Malate dehydrogenase (mdh1.L) in Xenopus laevis

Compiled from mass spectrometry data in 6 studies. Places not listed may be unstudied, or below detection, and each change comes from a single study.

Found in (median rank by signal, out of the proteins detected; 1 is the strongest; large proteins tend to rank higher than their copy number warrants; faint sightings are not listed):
- oocytes — no. 23 of 5100 (1 study)
- animal cap blastomeres — no. 16 of 740 (1 study)
- D11 blastomere — no. 16 of 430 (1 study)

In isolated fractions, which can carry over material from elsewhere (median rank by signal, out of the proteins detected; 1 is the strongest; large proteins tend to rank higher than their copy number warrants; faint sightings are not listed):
- D11 blastomere, aspirated subcellular portion — no. 21 of 1200 (1 study)
- egg extract, chromatin — no. 360 of 1200 (1 study)
- egg extract, sucrose gradient fraction — no. 520 of 2000 (1 study)

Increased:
- dexamethasone (48 h) vs not induced, in Xenopus laevis A6-MCI kidney epithelial cells (inducible Multicilin): 1.6-fold (n=3)
- dexamethasone (72 h) vs not induced, in Xenopus laevis A6-MCI kidney epithelial cells (inducible Multicilin): 2.1-fold (n=3)